Fbxo25 (F-box only protein 25) in Mus musculus [Q9D2Y6]

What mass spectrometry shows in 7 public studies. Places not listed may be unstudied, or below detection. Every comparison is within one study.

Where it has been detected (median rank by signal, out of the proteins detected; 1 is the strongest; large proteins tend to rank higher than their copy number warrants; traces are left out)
- lens fiber cells	#1300 of 2300 (1 study)
- podocytes	#4700 of 7400 (1 study)
- spinal cord stem cell cultures	#5000 of 7700 (1 study)
- embryonic fibroblasts	#5100 of 7900 (2 studies, 4700 to 5500)
- primary neurons	#6000 of 9200 (1 study)

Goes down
- mouse embryonic fibroblasts with wild-type eIF2α (S/S) | 200 nM halofuginone (5 h) vs untreated, in eIF2α S/S cells | 1.4× (n=2)